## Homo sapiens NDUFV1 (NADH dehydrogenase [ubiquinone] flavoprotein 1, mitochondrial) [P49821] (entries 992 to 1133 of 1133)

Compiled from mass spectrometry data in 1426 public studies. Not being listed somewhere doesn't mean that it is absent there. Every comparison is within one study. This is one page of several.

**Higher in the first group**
- palbociclib (7 days) vs DMSO, in serum-containing medium [human MDA-MB-231 breast cancer cells]: 1.5× (n=2)
- palbociclib (7 days) vs DMSO, serum-free medium for the last 24 h [human MDA-MB-231 breast cancer cells]: 1.5× (n=3)
- E14 (1 µM, 18 h) vs DMSO [human MM.1S multiple myeloma cells]: 1.5× (n=4)
- day 59 duct-like organoids vs day 13 pancreatic progenitors [pancreatic cells differentiated in vitro from human embryonic stem cell line HUES8]: 1.7× (n=3)
- 500 nM brequinar (7 days) vs DMSO [human PaTu-8902 pancreatic cancer cells]: 1.4× (n=3)
- 5 uM brequinar (24 h) vs DMSO [human PaTu-8988T pancreatic cancer cells]: 1.4× (n=3)
- retinoic acid in 10% FBS for 6 days vs undifferentiated [human SH-SY5Y neuroblastoma cells]: 1.6× (n=3)
- SW620 vs SW480 cells [human SW620 colorectal adenocarcinoma cells vs human SW480 colorectal adenocarcinoma cells]: 1.5× (n=3)
- day 60 vs day 40 [intact dorsal forebrain-enriched telencephalic organoids grown from human H9 embryonic stem cells]: 1.3× (n=3)
- hypospermatogenesis vs obstructive azoospermia with normal spermatogenesis [formalin-fixed paraffin-embedded testis biopsies from men with azoospermia]: 1.7× (n=9)
- Sertoli cell only syndrome vs obstructive azoospermia with normal spermatogenesis [formalin-fixed paraffin-embedded testis biopsies from men with azoospermia]: 2.9× (n=9)
- MVA infection (12 h) vs mock-infected (12 h) [PMA-differentiated human THP-1 macrophages]: 1.5× (n=2)
- MVA infection with cytosine arabinoside (12 h) vs mock-infected (12 h) [PMA-differentiated human THP-1 macrophages]: 1.4× (n=2)
- PMA-differentiated M0 macrophages vs undifferentiated THP-1 monocytes [PMA-differentiated human THP-1 macrophages vs human THP-1 cells]: 1.8× (n=3)

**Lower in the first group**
- riboflavin-deficient vs 1 µM riboflavin medium, 96 h [human A375 melanoma cells]: 2.8× (n=5)
- riboflavin-deficient vs 1 µM riboflavin medium, 144 h [human A375 melanoma cells]: 3.9× (n=5)
- 3D culture vs 2D adherent culture, control shGFP cells [human A673 Ewing sarcoma cells]: 1.4× (n=3)
- term vs second trimester gestation [extracellular vesicles isolated from human amniotic fluid]: 2× (n=6)
- Crohn's disease affected area vs control [ascending colon biopsies from pediatric patients]: 2.5× (n=32)
- EBV infection (4 days) vs uninfected [primary B cells isolated from human peripheral blood and cultured]: 1.3× (n=3)
- EBV infection (7 days) vs uninfected [primary B cells isolated from human peripheral blood and cultured]: 1.3× (n=3)
- EBV infection (14 days) vs uninfected [primary B cells isolated from human peripheral blood and cultured]: 1.3× (n=3)
- EBV infection (28 days) vs uninfected [primary B cells isolated from human peripheral blood and cultured]: 1.4× (n=3)
- MitoQ vs untreated [human BE(2)-C MYCN-amplified neuroblastoma cells]: 2.4× (n=3)
- paraquat (100 µM, 24 h) vs untreated [primary human brain microvascular endothelial cells]: 2.3× (n=3)
- prototypic OROV BeAn infection vs mock [brain organoids derived from human induced pluripotent stem cells]: 1.5× (n=3)
- BT-549 triple-negative breast cancer cells vs non-tumorigenic MCF-10A cells [human BT-549 breast cancer cells vs human MCF-10A breast epithelial cells]: 2.5× (n=9)
- RS-35d (20 µM, 24 h) vs DMSO vehicle [human BxPC-3 pancreatic ductal adenocarcinoma cells]: 3.4× (n=3)
- SARS-CoV-2 infection (24 h) vs mock [human Calu-3 cells]: 1.3× (n=3)
- IMT1 (48 h) vs untreated [cultured human cancer cells]: 1.7× (n=5)
- IMT1 (96 h) vs untreated [cultured human cancer cells]: 2.4× (n=5)
- day 43 vs day 0 of differentiation [human cerebral organoids derived from stem cells]: 1.4× (n=4)
- day 70 vs day 0 of differentiation [human cerebral organoids derived from stem cells]: 1.5× (n=4)
- day 120 vs day 0 of differentiation [human cerebral organoids derived from stem cells]: 1.6× (n=4)
- 96 h after BCR stimulation vs before stimulation [primary chronic lymphocytic leukemia B cells from peripheral blood of patients, cultured ex vivo]: 1.5× (n=6)
- colon tumour vs non-tumour mucosa [extracellular vesicles isolated from the interstitium of human colon tissue]: 2.1× (n=10)
- primary colorectal cancer tumour vs normal colon tissue [formalin-fixed paraffin-embedded tissue from colorectal cancer patients]: 1.6× (n=16)
- colorectal cancer tumor vs adjacent normal tissue [colon tissue from colorectal cancer patients]: 1.8× (n=45)
- colorectal adenocarcinoma vs matched benign colonic mucosa [colorectal adenocarcinoma tissue of colorectal cancer patients vs colonic mucosa of colorectal cancer patients]: 1.9× (n=15)
- conversion into adipocyte-like cells vs non-converted fibroblasts [normal human dermal fibroblasts cultured in vitro]: 1.7× (n=6)
- GC7 vs untreated [human DU145 prostate cancer cells]: 2.1× (n=3)
- neoplastic parenchyma vs histologically healthy acinar parenchyma [microdissected parenchymal regions of pancreas from pancreatic ductal adenocarcinoma patients]: 1.6× (n=9)
- 10 uM niclosamide vs DMSO [human foreskin fibroblasts (HFF)]: 2.1× (n=3, technical repeats)
- USP18 knockout vs wild type, both treated with IFN [human HAP1 cells]: 1.8× (n=3)
- Melissa officinalis extract (375 µg/ml, 48 h) vs vehicle control [human HCT116 colorectal carcinoma cells]: 1.4× (n=3)
- Barth syndrome vs non-failing donors [left ventricular heart tissue of humans]: 2.9× (n=13)
- MRPS27 knockout vs wild type [human HEK293 cells]: 4.4× (n=4)
- MRPS31 knockout vs wild type [human HEK293 cells]: 10× (n=4)
- GTPBP8 knockout vs wild type [mitochondria isolated from human HEK293 cells]: 5.4× (n=3)
- MFN2 knockout vs wild type [human HEK293 cells]: 1.5× (n=5)
- COX6B1 knockout vs wild type [human HEK293 cells]: 6.1× (n=3)
- ATP5F1B knockout vs wild type [human HEK293 cells]: 5× (n=3)
- SDHA knockout vs control [human HEK293 cells]: 2.7× (n=3)
- CRISTA (SMIM26) knockout vs scramble control [mitochondria isolated from human HEK293T cells]: 1.8× (n=4)
- DMAC1 knockout vs wild type [human HEK293T cells]: 3.4× (n=3)
- FOXRED1 knockout vs wild type [human HEK293T cells]: 1.9× (n=3)
- NDUFA8 knockout vs wild type [human HEK293T cells]: 3.4× (n=3)
- NDUFAF1 knockout vs wild type [human HEK293T cells]: 3× (n=3); this study has 5 more such comparisons
- HNF4A DNA-binding domain deletion vs wild type, at day 9 [hepatic progenitor cells (day 9 of differentiation) derived from human embryonic stem cells]: 2.2× (n=4)
- HNF4A DNA-binding domain deletion vs wild type, at day 16 [immature hepatocytes (day 16 of differentiation) derived from human embryonic stem cells]: 1.9× (n=4)
- elesclomol with CuCl2 vs vehicle (DMSO) [human HT-1080 fibrosarcoma cells]: 1.6× (n=3)
- Zika virus infection vs mock, in empty-vector control cells [human Huh7.5 hepatoma cells transduced with lentivirus]: 1.9× (n=4)
- dengue virus 2 infection vs mock, in empty-vector control cells [human Huh7.5 hepatoma cells transduced with lentivirus]: 1.6× (n=5)
- day 7 vs day 0 of differentiation [human imBMEP-A immortalized bone marrow erythroid progenitor cells]: 1.5× (n=8)
- hydrogen peroxide (2 h, lysed 24 h later) vs untreated [proliferative early-passage human IMR90 lung fibroblasts]: 1.5× (n=3)
- iPSC 201B7 vs parental dermal fibroblasts [human induced pluripotent stem cells 201B7 vs human dermal fibroblasts HDF1388 in culture]: 1.6× (n=3)
- Crohn's disease vs healthy control [intestinal biopsies (ileum or colon) from newly diagnosed, treatment-naive patients and healthy controls]: 1.9× (n=67)
- MYLIP knockdown vs non-targeting control [lysosomes isolated by Lyso-IP from human K562 CRISPRi cells (total lysosomal extract)]: 1.4× (n=3)
- ATP6V1E1 knockdown vs non-targeting control [lysosomes isolated by Lyso-IP from human K562 CRISPRi cells (total lysosomal extract)]: 1.5× (n=3)
- chromophobe renal cell carcinoma tumour vs adjacent healthy kidney tissue [adjacent non-tumour kidney tissue from patients with chromophobe renal cell carcinoma]: 4.9× (n=10)
- polyomavirus BK nephropathy vs stable graft function control [formalin-fixed paraffin-embedded kidney transplant biopsies from patients]: 6× (n=5, technical repeats)
- diabetic kidney disease vs non-diseased kidney [formalin-fixed paraffin-embedded kidney explant tissue from humans]: 1.6× (n=5)
- day 34 vs day 22 of differentiation [kidney organoids differentiated from human induced pluripotent stem cells]: 1.6× (n=3)
- hepatocellular carcinoma tumor vs adjacent non-tumor tissue [liver tissue from patients with hepatocellular carcinoma]: 2.7× (n=124)
- liver metastasis vs normal adjacent colon mucosa [liver tissue of patients with metastatic colorectal cancer vs colon tissue of patients with metastatic colorectal cancer]: 2.5× (n=4)
- CL1-5 cell line vs CL1-0 cell line [membrane proteins from human lung adenocarcinoma cell lines]: 2.3× (n=3)
- Melbourne Medium vs conventional DMEM, both in 2D culture [human MDA-MB-231 breast cancer cells]: 2.5× (n=4)
- TR-57 (150 nM, 48 h) vs DMSO vehicle [human MDA-MB-231 triple-negative breast cancer cells]: 3.6× (n=11)
- MDA-MB-231 triple-negative breast cancer cells vs non-tumorigenic MCF-10A cells [human MDA-MB-231 breast cancer cells vs human MCF-10A breast epithelial cells]: 5.6× (n=9)
- doxycycline-induced CTTN knockdown vs uninduced [Mel-167 circulating melanoma tumor cell line with doxycycline-inducible CTTN shRNA]: 1.5× (n=3)
- BCL2 inhibitor (72 h) vs DMSO [human high-grade serous ovarian cancer cells]: 1.9× (n=3)
- acinar cell carcinoma vs normal [formalin-fixed paraffin-embedded pancreas tissue from people]: 1.5× (n=9)
- pancreatoblastoma vs normal [formalin-fixed paraffin-embedded pancreas tissue from people]: 1.5× (n=9)
- pancreatic ductal adenocarcinoma vs normal [formalin-fixed paraffin-embedded pancreas tissue from people]: 1.8× (n=9)
- compound T (48 h) vs DMSO [human PC3 cells]: 1.6× (n=3)
- 48 h after enzymatic dissociation vs undissociated monolayer [human induced pluripotent stem cell-derived retinal pigment epithelium monolayers]: 1.4× (n=3)
- 500 nM decitabine vs untreated [human SKOV3-IP1 ovarian cancer cells]: 1.7× (n=3)
- periprosthetic joint infection vs non-infectious arthroplasty failure [sonicate fluid from arthroplasty components removed at revision surgery from people]: 1.9× (n=24)
- DON plus prostratin vs untreated [human U1 promonocytic cells latently infected with HIV-1]: 1.3× (n=3)
- temozolomide for 21 days vs untreated [human U251 glioblastoma cells under continuous temozolomide treatment]: 1.8× (n=5)
- 32 °C vs 37 °C in non-silencing control cells [human U-2 OS osteosarcoma cells]: 1.7× (n=4)
- 32 °C vs 37 °C in CPSF6 knockdown cells [human U-2 OS osteosarcoma cells]: 1.6× (n=4)
- H2O2 (60 min) vs untreated [chromatin fraction of human U2OS cells]: 1.6× (n=4)
- severe obesity vs non-obese controls [visceral abdominal adipose tissue of adults]: 1.7× (n=16)

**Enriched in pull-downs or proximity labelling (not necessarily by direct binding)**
- FLAG-AK2 pull-down vs empty vector pull-down, both SDA crosslinked in cells [anti-FLAG pull-downs from human 293 cells transfected with FLAG-AK2 vs anti-FLAG pull-downs from human 293 cells transfected with empty vector]: 2.2× (n=3)
- FLAG-PLIN5 pull-down vs FLAG-β-Gal pull-down [anti-FLAG pull-downs from human AC16 cardiomyocytes]: 4.5× (n=3)
- FLAG-PLIN5(Δ461-463) pull-down vs FLAG-β-Gal pull-down [anti-FLAG pull-downs from human AC16 cardiomyocytes]: 2.4× (n=3)
- COX4-Flag pull-down vs COA7 knockout control [anti-FLAG pull-downs from human cultured cells]: 14× (n=3)
- TMEM126A-Flag pull-down vs wild-type control, digitonin [anti-FLAG pull-downs from human cultured cells]: 21× (n=3)
- PHB2-BirA*-Flag pull-down vs BirA*-Flag alone [streptavidin pull-downs from human cultured cells expressing BirA*-Flag fusions]: 3.5× (n=3)
- Flag-OCIAD2 pull-down vs control [anti-FLAG pull-downs from human HEK293 cells]: 8.4× (n=3)
- FLAG-SFXN4 pull-down vs control pull-down [anti-FLAG pull-downs from human HEK293 cells]: 11× (n=3)
- COX4-FLAG pull-down vs untagged control [anti-FLAG pull-downs from human HEK293 cells]: 5.8× (n=3)
- MTS-APEX2 labelling pull-down vs negative control [streptavidin pull-downs of biotin-labelled proteins from human HEK293 cells expressing mitochondrial matrix-targeted APEX2]: 47× (n=3)
- RAB5C-SAMM50 split-TurboID vs SAMM50 C-terminal half alone, steady state [streptavidin pull-downs of biotinylated proteins from human HEK293 cells expressing split-TurboID constructs]: quantified only in RAB5C-SAMM50 split (n=3)
- hydroxylamine-treated (S-palmitoylated protein enrichment) vs no hydroxylamine control [acyl-biotin exchange streptavidin pull-downs from human HEK293 cells]: 5.7× (n=4)
- NDUFAB1-FLAG pull-down vs wild-type control pull-down [anti-FLAG pull-downs from human HEK293T cells]: 4.4× (n=3)
- AFG3L2-His pull-down vs cells without His-tagged bait [anti-His pull-downs from human HEK293T Flp-In T-REx cells after DSP cross-linking and digitonin lysis]: 4.6× (n=4)
- AFG3L2 E408Q-His pull-down vs cells without His-tagged bait [anti-His pull-downs from human HEK293T Flp-In T-REx cells after DSP cross-linking and digitonin lysis]: 3.6× (n=4)
- mEGFP-SEC22B pull-down vs mEGFP alone pull-down [GFP-Trap pull-downs from lentivirally transduced human HUVECs]: 24× (n=3)
- NDP52 IP vs control IP, both irradiated [human Group 3 medulloblastoma cells]: 2.2× (n=3)

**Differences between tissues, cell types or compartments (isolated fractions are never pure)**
- embryonal carcinoma cells vs foreskin fibroblasts [Homo sapiens]: 1.8× lower (n=3)
- late vs early endosomes, infected without amphotericin B [Homo sapiens A549 cells]: 1.7× higher (n=3)
- density fraction 7 (mitochondria-enriched EVs) vs fraction 4 (endo-lysosomal-enriched EVs) [extracellular vesicles isolated by density gradient from postmortem brain tissue of individuals with Alzheimer's disease]: 8.3× higher (n=8)
- density fraction 8 vs fraction 1 [extracellular vesicles isolated by density gradient from postmortem brain tissue of individuals with Alzheimer's disease]: 18× higher (n=5)
- membrane/organelle fraction vs cytosol, resting cells [Homo sapiens CD4+ T cells]: 4.7× higher (n=3)
- isolated cerebral vessels vs bulk cortical tissue [cortical brain tissue of healthy adult humans]: 1.7× lower (n=4)
- embryonic stem cells vs foreskin fibroblasts [Homo sapiens]: 1.9× lower (n=3)
- fibroblasts vs iPSCs [Homo sapiens]: 1.3× higher (n=3)
- HBMEC/ciB vs hCMEC/D3 plasma membrane [Homo sapiens plasma membrane]: 2× lower (n=3)
- nuclear fraction vs cytoplasmic fraction [Homo sapiens HEK293F cells]: 3.8× higher (n=4)
- microsomes vs cell lysate [human HEK293T cells expressing cleavable epitope-tagged SEC61b]: 1.7× lower (n=3)
- hepatic stellate cells vs hepatocytes [Homo sapiens]: 6.8× lower (n=3)
- HepG2 cells vs PH5CH hepatocytes [Homo sapiens]: 2.4× higher (n=3)
- hiPS cells vs HEK293 cells, both carrying inducible KRAB-dCas9 [Homo sapiens]: 1.8× lower (n=3)
- KURAMOCHI vs OVSAHO cells [Homo sapiens]: 1.8× lower (n=6)
- liver sinusoidal endothelial cells vs hepatocytes [Homo sapiens]: 7.4× lower (n=3)
- low-density vs normal-density neutrophils, both from G-CSF-treated donors [Homo sapiens]: 2.3× higher (n=6)
- low-density vs normal-density neutrophils, both after surgery [Homo sapiens]: 20× higher (n=4)
- MCF-7 vs HEK293 cells [Homo sapiens]: 1.7× higher (n=3)
- MoVes vs small EVs [extracellular vesicles from human MDA-MB-231 breast cancer cells]: 34× higher (n=3)
- hSYN1::dTomato+ neurons vs SOX2::EGFP+ progenitors at day 40 [Homo sapiens]: 1.7× higher (n=3)
- hSYN1::dTomato+ neurons vs SOX2::EGFP+ progenitors at day 60 [Homo sapiens]: 1.5× higher (n=3)
- hSYN1::dTomato+ neurons vs SOX2::EGFP+ progenitors at day 90 [Homo sapiens]: 1.5× higher (n=3)
- stroma vs tumor epithelium [Homo sapiens]: 2.4× lower (n=15)
- RKO cells vs iPSCs [Homo sapiens]: 1.4× higher (n=3)
- SCC-25 cells vs HSC-6 cells [Homo sapiens]: 1.5× lower (n=3)
- subacromial bursa vs supraspinatus tendon [Homo sapiens]: 2.3× higher (n=7)
- extruded nanovesicles vs whole cell lysate [Homo sapiens trophectoderm stem cells]: 2× higher (n=5)
- extracellular vesicles vs whole cell lysate [Homo sapiens trophectoderm stem cells]: 2.1× lower (n=6)
- visceral vs subcutaneous adipose tissue [Homo sapiens]: 1.6× higher (n=32)
- white matter vs cortex in control brain [laser-microdissected formalin-fixed post-mortem human brain tissue]: 2.5× lower (n=3)